PTPRA (Receptor-type tyrosine-protein phosphatase alpha) in Sus scrofa

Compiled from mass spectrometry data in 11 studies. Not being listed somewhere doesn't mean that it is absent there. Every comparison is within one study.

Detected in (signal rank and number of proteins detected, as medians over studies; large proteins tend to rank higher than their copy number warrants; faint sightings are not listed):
- peripheral blood mononuclear cells  no. 540 of 2800 (1 study)
- proximal colon  no. 1100 of 3500 (1 study)
- pituitary gland  no. 2000 of 6400 (1 study)
- caudate nucleus  no. 1800 of 5100 (1 study)
- anterior pituitary cells  no. 2200 of 6400 (1 study)
- lung  no. 2500 of 6100 (1 study)
- cerebral cortex  no. 2200 of 4600 (1 study)
- lung  no. 2300 of 4600 (1 study)
- stomach pylorus  no. 2000 of 3000 (1 study)
- pancreas  no. 3300 of 6900 (1 study)
- endometrium  no. 3200 of 5100 (1 study)
- pancreatic ductal organoids  no. 4500 of 8300 (1 study)

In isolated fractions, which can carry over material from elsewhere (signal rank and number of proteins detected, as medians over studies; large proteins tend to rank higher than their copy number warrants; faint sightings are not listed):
- gastric parietal cells, stimulation-associated vesicles  no. 540 of 2400 (1 study)
- gastric parietal cells, tubulovesicles  no. 640 of 2400 (1 study)